Title: Danio rerio ttc7b, Tetratricopeptide repeat protein 7B

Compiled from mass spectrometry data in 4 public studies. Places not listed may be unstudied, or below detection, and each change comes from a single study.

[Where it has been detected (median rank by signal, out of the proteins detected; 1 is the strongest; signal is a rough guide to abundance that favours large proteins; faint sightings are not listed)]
- ventricle [#2900 of 5000 (1 study)]
- atrium [#3200 of 5300 (1 study)]
- PAC2 cells [#3900 of 6400 (1 study)]
- larva [#3900 of 6000 (1 study)]
- embryo [#5200 of 7700 (1 study)]